== Chlamydomonas reinhardtii CHLRE_10g434450v5 Putative NADH:ubiquinone oxidoreductase 39 kDa subunit ==

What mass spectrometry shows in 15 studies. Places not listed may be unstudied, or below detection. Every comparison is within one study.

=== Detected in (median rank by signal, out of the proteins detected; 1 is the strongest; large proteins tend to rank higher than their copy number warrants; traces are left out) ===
* cultured cells	#460 of 2600 (12 studies, middle half 420 to 530)

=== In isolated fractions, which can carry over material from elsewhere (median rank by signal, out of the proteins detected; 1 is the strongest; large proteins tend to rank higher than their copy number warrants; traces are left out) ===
* cultured cells, thylakoid membranes	#100 of 1300 (1 study)
* cultured cells, thylakoids	#280 of 2200 (1 study)
* cultured cells, membranes	#530 of 1800 (1 study)